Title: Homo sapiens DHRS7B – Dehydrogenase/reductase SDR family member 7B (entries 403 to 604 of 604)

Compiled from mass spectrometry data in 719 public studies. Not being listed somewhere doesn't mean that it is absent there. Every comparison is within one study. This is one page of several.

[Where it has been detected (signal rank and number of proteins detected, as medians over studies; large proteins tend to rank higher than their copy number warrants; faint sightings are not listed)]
- urothelial cells (Homo sapiens with BK polyomavirus); rank 4600 of 7500 (1 study)
- lentoid bodies; rank 5100 of 8700 (1 study)
- IMR-90 cells; rank 4700 of 7500 (1 study)
- A-498 cells; rank 4700 of 7400 (1 study)
- brain endothelial cells; rank 5000 of 8500 (1 study)
- SK-MEL-147 cells; rank 4900 of 8000 (1 study)
- urothelial cells; rank 4800 of 7500 (1 study)
- GSC456 glioblastoma stem cells; rank 4600 of 7000 (1 study)
- BLM cells; rank 4800 of 7700 (1 study)
- kidney endothelial cells; rank 5100 of 8500 (1 study)
- dermal microvascular endothelial cells; rank 4400 of 6500 (1 study)
- TEX cells; rank 4600 of 6800 (1 study)
- MEL202 R625G-DEG cells; rank 4900 of 7900 (1 study)
- blood outgrowth endothelial cells; rank 5100 of 8300 (1 study)
- COR-L24 cells; rank 5200 of 8500 (1 study)
- lung endothelial cells; rank 5200 of 8500 (1 study)
- aortic endothelial cells; rank 5200 of 8600 (1 study)
- MCF7 and T47D cells; rank 4900 of 7400 (1 study)
- T-ALL cells; rank 4900 of 7500 (1 study)
- 1321N1 cells; rank 5900 of 11000 (1 study)
- KBM-7 cells; rank 5000 of 7500 (1 study)
- cholangiocytes; rank 5000 of 7500 (1 study)
- head and neck squamous cell carcinoma tumor; rank 5500 of 9200 (1 study)
- HMy2.C1R cells; rank 5100 of 7700 (1 study)
- embryoid bodies; rank 5000 of 7200 (1 study)
- NALM-6 cells; rank 5300 of 8100 (1 study)
- Jurkat cells; rank 5400 of 8300 (2 studies, 5000 to 5800)
- LP-1 cells; rank 5300 of 8100 (1 study)
- mammary xenograft tumor (Homo sapiens with Mus musculus); rank 5400 of 8100 (1 study)
- 1BR3-hTERT cells; rank 5200 of 7400 (1 study)
- medulloblastoma; rank 5300 of 7700 (2 studies, 5000 to 5600)
- renal proximal tubular epithelial cells; rank 5300 of 7500 (1 study)
- medulloblastoma tumor; rank 5600 of 8300 (1 study)
- Merkel cell carcinoma xenograft tumor (Homo sapiens with Mus musculus); rank 7300 of 11000 (1 study)

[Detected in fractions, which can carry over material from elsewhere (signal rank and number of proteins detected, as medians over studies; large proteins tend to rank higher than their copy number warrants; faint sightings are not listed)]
- metastatic melanoma tissue, extracellular vesicles; rank 370 of 6000 (1 study)
- retinal pigment epithelium, mitochondria-enriched fraction; rank 320 of 4100 (1 study)
- HEK293T cells, REEP5-positive ER membrane vesicles; rank 400 of 3700 (1 study)
- Caco-2 cells, membranes; rank 460 of 2600 (1 study)
- lung adenocarcinoma cell lines, membranes; rank 450 of 2200 (1 study)
- HEK293T cells, SEC61b-positive ER membrane vesicles; rank 500 of 1700 (1 study)
- lung, extracellular vesicles; rank 540 of 1800 (1 study)
- PNT2 cells, membranes; rank 750 of 3000 (1 study)
- SK-BR-3 cells, membranes; rank 690 of 2500 (1 study)
- PC-3 cells, extracellular vesicles; rank 850 of 3600 (1 study)
- HEK293F cells, microsomes; rank 1000 of 3500 (1 study)
- glioblastoma cells, mitochondria-associated membranes; rank 1500 of 7500 (1 study)
- foreskin fibroblasts, nucleus; rank 1300 of 4500 (1 study)

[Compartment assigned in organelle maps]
- endoplasmic reticulum; MRC-5 cells, U2OS cells, liver, HEK293 cells, SGBS adipocytes, THP-1 cells, iNeurons, CFBE41o- cells, A549 cells

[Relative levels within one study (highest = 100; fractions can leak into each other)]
- biliary tract cancer cell lines 100, upper aerodigestive tract cancer cell lines 55, central nervous system cancer cell lines 50, prostate cancer cell lines 48, down to bone cancer cell lines 19
- MCF7 cells 100, SK-BR-3 cells 85, HCC1187 cells 76, HCC1954 cells 72, down to HCC1569 cells 55
- HCC1419 cells 100, MCF7 cells 71, HCC1143 cells 64, SUM149PT cells 54, down to BT-20 cells 22
- hepatocytes 100, hepatic stellate cells 62, Kupffer cells 53, liver sinusoidal endothelial cells 10
- OCI-AML3 cells 100, SIG-M5 cells 68, NB4 cells 57, MV4-11 cells 54, down to Kasumi-1 cells 7
- TANOUE cells 100, COG-LL-356h cells 75, CCRF-SB cells 75, CCRF-HSB-2 cells 62, down to NALL-1 cells 24
- KYSE-270 cells 100, SU.86.86 cells 84, TT cells 32, COR-L24 cells 19
- adipocytes 100, white adipose tissue 63, stromal vascular fraction 48
- HEK293T cells 100, RPE1 cells 47, HCT116 cells 44, U2OS cells 39
- SNU-182 cells 100, HuH-1 cells 41, Hep3B cells 36, PH5CH hepatocytes 29, down to Huh7 cells 9
- MCF7 cells 100, NCI-H1975 cells 92, SK-MEL-2 cells 74, A431 cells 54, down to Jurkat cells 17
- HPAC cells 100, MIA PaCa-2 cells 82, AsPC-1 cells 49, PANC-1 cells 41, down to Panc 10.05 cells 28
- SNU-182 cells 100, PH5CM-LTb1 cells 46, HuH-1 cells 42, Hep3B cells 36, down to Huh7 cells 10
- GIN8 cells membranes 100, GIN28 cells membranes 98, GIN31 cells membranes 16, astrocytes membranes 11
- fractions of HEK293T cells: REEP5-positive ER membrane vesicles 100, microsomes 9, whole 4
- fractions of HEK293T cells: SEC61b-positive ER membrane vesicles 100, microsomes 23, whole 10
- fractions of MDA-MB-231 cells: motile vesicles 100, blebbisomes 95, large extracellular vesicles 87, small extracellular vesicles 9

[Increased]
- dBET6-resistant vs parental [human A1847 ovarian cancer cells]: 1.5× (n=4)
- osteogenic induction for 14 days vs growth medium (day 0), mock control cells [human ASC/TERT1 adipose-derived mesenchymal stem cells carrying an empty vector]: 4.6× (n=3)
- EBV infection (4 days) vs uninfected [primary B cells isolated from human peripheral blood and cultured]: 1.6× (n=3)
- EBV infection (7 days) vs uninfected [primary B cells isolated from human peripheral blood and cultured]: 1.9× (n=3)
- EBV infection (14 days) vs uninfected [primary B cells isolated from human peripheral blood and cultured]: 2.6× (n=3)
- EBV infection (28 days) vs uninfected [primary B cells isolated from human peripheral blood and cultured]: 3× (n=3)
- adipogenic differentiation (14 days) vs undifferentiated [human bone marrow-derived mesenchymal stromal cells expanded in culture]: 2.2× (n=5)
- covalent PIN1 inhibitor CL41 vs DMSO [cultured human cells]: 1.3× (n=2)
- Torin plus ATR inhibitor vs Torin alone [cultured human cells (FamC set)]: 1.4× (n=4)
- 30 days of differentiation vs undifferentiated stem cells [human neocortex-derived neuroepithelial stem cell cultures]: 3.2× (n=3)
- 60 days of differentiation vs undifferentiated stem cells [human neocortex-derived neuroepithelial stem cell cultures]: 5.8× (n=3)
- 90 days of differentiation vs undifferentiated stem cells [human neocortex-derived neuroepithelial stem cell cultures]: 4.3× (n=3)
- 120 days of differentiation vs undifferentiated stem cells [human neocortex-derived neuroepithelial stem cell cultures]: 3.1× (n=2)
- dTAG ligand treatment vs untreated [human HCT116 cells with dTAG-tagged Symplekin]: 2× (n=4)
- MRPS27 knockout vs wild type [human HEK293 cells]: 1.9× (n=4)
- hypoxia (1% O2, 1 week) vs normoxia (21% O2) [human HEK293 wild-type cells]: 1.8× (n=3)
- OX40L overexpression vs wild type [human HEK293T cells]: 1.6× (n=4)
- HCMV infection (72 h) vs mock, in wild-type cells [human HFF-1 foreskin fibroblasts]: 2.2× (n=4)
- HCMV infection (72 h) vs mock, in ZAP knockout cells [human HFF-1 foreskin fibroblasts]: 1.6× (n=4)
- narciclasine (24 h) vs DMSO [human HMC3 microglial cells]: 1.8× (n=3)
- Torin2 (24 h) vs DMSO [human HMC3 microglial cells]: 1.7× (n=3)
- induced hepatocytes vs iPSCs, both control [induced hepatocytes differentiated from human iPSCs in culture vs human induced pluripotent stem cells]: 2.1× (n=5)
- day 2 vs day 0 of neuronal differentiation [H9 human embryonic stem cells differentiating into induced neurons by NGN2 induction]: 1.4× (n=2)
- ATG12 knockout vs wild type [human H9 embryonic stem cell-derived induced neurons at day 20 of differentiation]: 1.4× (n=4)
- JC polyomavirus infection (day 21) vs mock infection [small extracellular vesicles from the supernatant of human iPSC-derived astrocytes]: 1.9× (n=4)
- day 60 vs day 5 of maturation, cTnC D65A mutant [human iPSC-derived cardiomyocytes]: 1.8× (n=3)
- day 17 of differentiation vs day 0 [human induced pluripotent stem cells differentiated into keratinocytes in culture]: 1.8× (n=5)
- day 4 of differentiation vs day 0 iPSCs [human Ff-I01 iPSCs differentiated into hepatocyte-like cells in 2D culture]: 3× (n=2)
- day 7 of differentiation vs day 0 iPSCs [human Ff-I01 iPSCs differentiated into hepatocyte-like cells in 2D culture]: 2.7× (n=3)
- day 9 of differentiation vs day 0 iPSCs [human Ff-I01 iPSCs differentiated into hepatocyte-like cells in 2D culture]: 1.8× (n=3)
- day 11 of differentiation vs day 0 iPSCs [human Ff-I01 iPSCs differentiated into hepatocyte-like cells in 2D culture]: 2.1× (n=3); this study has 3 more such comparisons
- activation for 18 h vs unstimulated [human Jurkat T cells]: 1.7× (n=3)
- chronic BRAF-inhibitor resistant vs parental, both DMSO-treated [human K029A melanoma cells]: 1.7× (n=3)
- 10 nM R1881 vs ethanol vehicle [human LNCaP cells grown in charcoal-stripped serum medium]: 1.6× (n=3)
- compound T (48 h) vs DMSO [human LNCaP cells]: 1.8× (n=3)
- day 15 of differentiation vs day 0, wild type [human LUHMES cells differentiated towards neurons in culture]: 2.1× (n=3)
- STARD7 shRNA knockdown vs control shRNA [human MCF7 breast cancer cells]: 2.2× (n=3)
- palbociclib (7 days) vs DMSO, in serum-containing medium [human MDA-MB-231 breast cancer cells]: 1.6× (n=2)
- palbociclib (7 days) vs DMSO, serum-free medium for the last 24 h [human MDA-MB-231 breast cancer cells]: 1.5× (n=3)
- MDA-MB-231 triple-negative breast cancer cells vs non-tumorigenic MCF-10A cells [human MDA-MB-231 breast cancer cells vs human MCF-10A breast epithelial cells]: 2.1× (n=9)
- PRLX-93936 (500 nM, 10 h) vs DMSO [human PANC-1 pancreatic cancer cells]: 1.5× (n=3)
- day 59 duct-like organoids vs day 13 pancreatic progenitors [pancreatic cells differentiated in vitro from human embryonic stem cell line HUES8]: 1.9× (n=3)
- 500 nM brequinar (7 days) vs DMSO [human PaTu-8902 pancreatic cancer cells]: 2× (n=3)
- 5 uM brequinar (7 days) vs DMSO [human PaTu-8902 pancreatic cancer cells]: 2.5× (n=3)
- long-term zinc treatment vs untreated [human PC-3 prostate cancer cells]: 1.8× (n=3)
- compound T (48 h) vs DMSO [human PC3 cells]: 1.6× (n=3)
- castration-resistant LNCaP-AI vs hormone-naive LNCaP tumours [orthotopic tumours from human LNCaP prostate cancer cells grown in the prostate of male nude mice]: 2.9× (n=3)
- day 3 vs day 0 of neuronal induction, 2D culture [human ReNcell neural stem cells differentiated into neurons]: 1.5× (n=2)
- day 8 vs day 0 of neuronal induction, 2D culture [human ReNcell neural stem cells differentiated into neurons]: 2.2× (n=2)
- day 18 vs day 0 of neuronal induction, 2D culture [human ReNcell neural stem cells differentiated into neurons]: 2.5× (n=2)
- day 3 vs day 0 of neuronal induction, 3D culture [human ReNcell neural stem cells differentiated into neurons]: 1.7× (n=2); this study has 2 more such comparisons
- palbociclib 6 days vs 2 days [human RPE1 cells arrested in G1 with palbociclib]: 1.4× (n=3)
- palbociclib alone (enlarged) vs palbociclib plus Torin1 for 6 days [human RPE1 cells arrested in G1 with palbociclib]: 1.7× (n=3)
- enlarged cells vs contact-inhibited cells, both in palbociclib for 6 days [human RPE1 cells arrested in G1 with palbociclib]: 1.3× (n=3)
- 10 µM TBBPA vs DMSO (8 days) [in vitro differentiated human SGBS adipocytes]: 1.7× (n=4)
- heterozygous USP7 knockout vs wild type, differentiated [human SH-SY5Y neuroblastoma cells]: 2× (n=3)
- FT671 vs DMSO, undifferentiated [human SH-SY5Y neuroblastoma cells]: 2.1× (n=3)
- retinoic acid in 10% FBS for 6 days vs undifferentiated [human SH-SY5Y neuroblastoma cells]: 1.7× (n=3)
- differentiation for 10 days vs undifferentiated, wild type [human SH-SY5Y neuroblastoma cells]: 2.1× (n=3)
- DOT1L inhibitor plus EZH2 inhibitor vs DMSO [human SU-DHL-6 diffuse large B cell lymphoma cells]: 1.5× (n=4)
- MZ1-resistant vs parental [human SUM159 breast cancer cells]: 2.4× (n=4)
- hypoxia vs normoxia, both at pH 7.4 [human SW1222 colorectal cancer cells]: 1.8× (n=3)
- oxaliplatin vs untreated, both with OGT knockdown [human SW620 colorectal cancer cells]: 5× (n=3)
- Semliki Forest virus infection vs mock [human THP-1 cells]: 1.7× (n=4)
- PMA-differentiated M0 macrophages vs undifferentiated THP-1 monocytes [PMA-differentiated human THP-1 macrophages vs human THP-1 cells]: 2.4× (n=3)
- 2% DMSO vs N2B27 medium without DMSO [human naive pluripotent stem cells differentiated in 2D culture toward trophectoderm]: 2×
- DON vs untreated [human U1 promonocytic cells latently infected with HIV-1]: 1.4× (n=3)
- DON plus prostratin vs untreated [human U1 promonocytic cells latently infected with HIV-1]: 1.5× (n=3)
- temozolomide for 3 days vs untreated [human U251 glioblastoma cells under continuous temozolomide treatment]: 1.8× (n=5)
- temozolomide for 6 days vs untreated [human U251 glioblastoma cells under continuous temozolomide treatment]: 1.9× (n=5)
- temozolomide for 10 days vs untreated [human U251 glioblastoma cells under continuous temozolomide treatment]: 1.9× (n=5)
- DON plus prostratin vs untreated [human U937 promonocytic cells]: 1.5× (n=3)
- TA shRNA knockdown vs no knockdown, both with doxycycline for 9 days [human WaGa Merkel cell carcinoma cells]: 2× (n=3)

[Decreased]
- 7 days storage vs immediate processing, citrate tube [large extracellular vesicles isolated from blood plasma of healthy adults]: quantified only in Citrate 0 d (n=3)
- BT-549 triple-negative breast cancer cells vs non-tumorigenic MCF-10A cells [human BT-549 breast cancer cells vs human MCF-10A breast epithelial cells]: 3.1× (n=9)
- 3D culture vs 2D culture [human C3A hepatocellular carcinoma cells]: 1.6× (n=3)
- hESC-macrophage engraftment vs no macrophages, day 3 [engineered cardiac microtissues from human embryonic stem cell-derived cardiomyocytes and fibroblasts]: 1.5× (n=7)
- neoplastic parenchyma vs histologically healthy acinar parenchyma [microdissected parenchymal regions of pancreas from pancreatic ductal adenocarcinoma patients]: 1.9× (n=9)
- STIL vs FOXJ1-negative epithelium [laser-microdissected epithelial cells from human fallopian tube lesions and high-grade serous carcinoma]: 1.7× (n=8)
- p53 signature vs FOXJ1-negative epithelium [laser-microdissected epithelial cells from human fallopian tube lesions and high-grade serous carcinoma]: 1.6× (n=5)
- invasive carcinoma vs FOXJ1-negative epithelium [laser-microdissected epithelial cells from human fallopian tube lesions and high-grade serous carcinoma]: 1.7× (n=6)
- gefitinib-resistant HCC827/GR vs parental HCC827 [human HCC827 lung adenocarcinoma cells]: 1.6× (n=3)
- Orf9b expression vs mock, in TOM70 knockdown cells [human HEK293 cells grown on glucose medium]: quantified only in TOM70 KD mock (n=4)
- 25 µM mitragynine (24 h) vs DMSO vehicle [human HT-29 colorectal adenocarcinoma cells]: 2× (n=5)
- 50 µM mitragynine (24 h) vs DMSO vehicle [human HT-29 colorectal adenocarcinoma cells]: 1.5× (n=5)
- FAM134C-GFP rescue vs double knockout without rescue [human H9 embryonic stem cell-derived induced neurons at day 12 of differentiation]: 1.3× (n=3)
- day 34 vs day 22 of differentiation [kidney organoids differentiated from human induced pluripotent stem cells]: 3× (n=3)
- squamous cell carcinoma vs adenocarcinoma [early-stage non-small cell lung cancer tumours]: 1.3× (n=32)
- large cell neuroendocrine carcinoma vs adenocarcinoma [early-stage non-small cell lung cancer tumours]: 1.4× (n=10)
- squamous cell carcinoma vs adenocarcinoma [primary non-small cell lung tumours from patients]: 2.5× (n=24)
- radioresistant vs parental (radiosensitive) [human MDA-MB-231 triple-negative breast cancer cells]: 1.6× (n=3)
- E14 (1 µM, 18 h) vs DMSO [human MM.1S multiple myeloma cells]: 1.7× (n=4)
- acinar cell carcinoma vs normal [formalin-fixed paraffin-embedded pancreas tissue from people]: 1.7× (n=9)
- pancreatoblastoma vs normal [formalin-fixed paraffin-embedded pancreas tissue from people]: 1.7× (n=9)
- pancreatic ductal adenocarcinoma vs normal [formalin-fixed paraffin-embedded pancreas tissue from people]: 1.6× (n=9)
- JNJ-64619178 plus indisulam (96 h) vs DMSO [human PSN1 pancreatic cancer cells]: 1.5× (n=8)
- 48 h after enzymatic dissociation vs undissociated monolayer [human induced pluripotent stem cell-derived retinal pigment epithelium monolayers]: 1.5× (n=3)
- differentiated vs undifferentiated, wild type [human SH-SY5Y neuroblastoma cells]: 1.7× (n=3)
- reconditioning with whole blood vs decellularized [tissue-engineered human veins]: 1.8× (n=15)

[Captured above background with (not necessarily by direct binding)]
- 3xFLAG-AMBRA1 pull-down vs 3xFLAG alone, both with pevonedistat [anti-FLAG pull-downs from human BT-12 atypical teratoid rhabdoid tumor cells]: 2.9× (n=5)
- GFP-METTL9 pull-down vs GFP alone [GFP-Trap pull-downs from human HEK-293 T-REx Flp-In cells]: quantified only in GFP-METTL9 (n=3)
- SLC12A6 pull-down vs GFP-SH control pull-down [Strep-Tactin pull-downs from human HEK293 cells with doxycycline-induced tagged protein expression]: 2.7× (n=2)
- GFP-MGF360-21R pull-down vs GFP alone [anti-GFP pull-downs from human HEK293 cells infected with ASFV]: 5.9× (n=3)
- ZDHHC20(Y181G) vs wild-type ZDHHC20, both labelled with 18-Bz probe [probe-labelled, click-enriched proteins from human HEK293T cells overexpressing ZDHHC20]: quantified only in Y181G mutant (n=4)
- Af1521 beads vs empty beads, with wild-type PARP14 expressed [Af1521 macrodomain pull-downs from human HEK293T cells expressing YFP-PARP14 vs empty control-bead pull-downs from human HEK293T cells expressing YFP-PARP14]: 2.6× (n=5, technical repeats)
- Af1521 beads vs empty beads, with macrodomain 1 mutant PARP14 expressed [Af1521 macrodomain pull-downs from human HEK293T cells expressing YFP-PARP14 vs empty control-bead pull-downs from human HEK293T cells expressing YFP-PARP14]: 2.1× (n=5, technical repeats)
- PLD3-FLAG pull-down vs untagged PLD3 control [anti-FLAG pull-downs from human HEK293T cells co-expressing PLD3 and FICD]: 9× (n=3)
- TOMM22-FLAG pull-down vs empty vector pull-down [anti-FLAG pull-downs from mitochondria of human HEK293T cells]: 4.4× (n=4)
- TOMM22-FLAG pull-down vs empty vector pull-down, both after tBu-PhoX crosslinking [anti-FLAG pull-downs from mitochondria of human HEK293T cells]: 12× (n=5)
- MCP-BEL1-VP16x2 pull-down vs unfused MCP pull-down [anti-FLAG pull-downs from human HEK293T cells expressing dCas9 and a CXCR4-targeting gRNA]: quantified only in BEL1-VP16x2 (n=4)
- MCP-VP16x2-BEL1 pull-down vs unfused MCP pull-down [anti-FLAG pull-downs from human HEK293T cells expressing dCas9 and a CXCR4-targeting gRNA]: quantified only in VP16x2-BEL1 (n=4)
- MCP-VIRF2-ICP4-11-MLLx3 pull-down vs unfused MCP pull-down [anti-FLAG pull-downs from human HEK293T cells expressing dCas9 and a CXCR4-targeting gRNA]: quantified only in VIRF2-ICP4-MLLx3 (n=4)
- ER-tag anti-HA IP vs control-tag IP [human HEK293T cells expressing EMC3-mScarlet epitope-tag constructs]: 340× (n=3)
- ATG7(2) pull-down vs empty vector pull-down [anti-FLAG pull-downs from human Huh7 cells]: quantified only in ATG7(2) bait (n=3)
- Flag-UBL3 pull-down vs Flag empty vector [anti-FLAG pull-downs from human MDA-MB-231 cells]: 9× (n=3)
- Flag-UBL3 pull-down vs Flag-UBL3 C113/114A mutant pull-down [anti-FLAG pull-downs from human MDA-MB-231 cells]: 5.5× (n=3)
- 673A-Ald probe pull-down vs DMSO no-probe control [streptavidin pull-downs from human cells with doxycycline-induced NRAS Q61R expression after 14 days of senescence induction]: 3.4× (n=4)
- StcE E447D pull-down vs unenriched lysate [StcE E447D mucin pull-downs from human OVCAR-3 ovarian cancer cell lysate vs human OVCAR-3 ovarian cancer cell lysate]: 15× (n=3)
- OB-b3 probe vs parent compound OB-b alone [streptavidin-type (NeutrAvidin) enrichment of probe-labelled proteins from human SJSA-1 cells]: quantified only in probe (n=4)
- StcE E447D pull-down vs unenriched lysate [StcE E447D mucin pull-downs from human SK-BR-3 breast cancer cell lysate vs human SK-BR-3 breast cancer cell lysate]: 15× (n=3)
- APEX2-ULK1-K46I vs APEX2 alone, both tethered to mitochondria [APEX2 proximity-labelling streptavidin pull-downs from human U2OS Flp-In T-REx cells expressing mitochondria-anchored FRB-FIS1]: 2.9× (n=3)

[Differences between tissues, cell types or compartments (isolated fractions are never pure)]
- primary adipocytes vs stromal vascular fraction [Homo sapiens]: 2.1× higher (n=7)
- density fraction 7 (mitochondria-enriched EVs) vs fraction 4 (endo-lysosomal-enriched EVs) [extracellular vesicles isolated by density gradient from postmortem brain tissue of individuals with Alzheimer's disease]: 2× higher (n=8)
- isolated cerebral vessels vs bulk cortical tissue [cortical brain tissue of healthy adult humans]: 3.7× higher (n=4)
- nuclear vs cytoplasmic fraction, mock-infected [Homo sapiens foreskin fibroblasts]: 4× higher (n=3)
- HCT116 vs HCT15 cells, both with BSA vehicle [Homo sapiens]: 2.2× lower (n=6)
- microsomes vs cell lysate [human HEK293T cells expressing cleavable epitope-tagged REEP5]: 2.1× higher (n=3)
- microsomes vs cell lysate [human HEK293T cells expressing cleavable epitope-tagged SEC61b]: 2× higher (n=3)
- HLE cells vs PH5CH hepatocytes [Homo sapiens]: 2× lower (n=3)
- HUVECs vs iPSCs [Homo sapiens]: 1.9× lower (n=3)
- hiPS cells vs HEK293 cells, both carrying inducible KRAB-dCas9 [Homo sapiens]: 5.9× lower (n=3)
- left atrium vs left ventricle [human heart tissue biopsies from patients undergoing mitral valve surgery]: 2.6× higher (n=3)
- CD44-negative GLAST-negative oligodendrocyte-like cells vs CD44-positive GLAST-positive astrocyte-like cells [sorted cells of the IDH1-mutant astrocytoma-derived line LGG275 after growth factor withdrawal]: 1.6× lower (n=3)
- liver sinusoidal endothelial cells vs hepatocytes [Homo sapiens]: 9.1× lower (n=3)
- MoVes vs small EVs [extracellular vesicles from human MDA-MB-231 breast cancer cells]: 12× higher (n=3)
- islets vs exocrine tissue, non-pregnant [Homo sapiens]: 2.2× lower (n=6)
- SCC-25 cells vs HSC-6 cells [Homo sapiens]: 5× higher (n=3)